**hsdM (Type I restriction-modification system, M subunit) in Pseudomonas putida**

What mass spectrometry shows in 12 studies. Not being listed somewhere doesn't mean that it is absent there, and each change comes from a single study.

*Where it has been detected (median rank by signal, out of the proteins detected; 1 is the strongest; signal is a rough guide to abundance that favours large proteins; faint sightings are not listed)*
- cultured cells	rank 840 of 2100 (11 studies, middle half 740 to 930)

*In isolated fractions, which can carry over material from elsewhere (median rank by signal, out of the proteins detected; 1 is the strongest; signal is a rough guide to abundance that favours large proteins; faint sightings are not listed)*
- cultured cells, membranes	rank 660 of 2400 (1 study)

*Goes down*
- engineered Pseudomonas putida KT2440 strain 2162 cells | fleQ deletion vs parent strain | 2.2x (n=4)
- engineered Pseudomonas putida KT2440 strain 2162 cells | gacA deletion vs parent strain | 2.1x (n=4)
- Pseudomonas putida KT2440 engineered strain 2595 | 24 h vs 8 h in deepwell plates | 2.1x (n=3)
- Pseudomonas putida KT2440 engineered strain 2595 | 48 h vs 8 h in deepwell plates | 1.7x (n=3)
- Pseudomonas putida KT2440 engineered strain 2595 | 24 h vs 8 h in tubes | 1.7x (n=3)
- Pseudomonas putida KT2440 engineered strain 2595 | 48 h vs 8 h in tubes | 2x (n=3)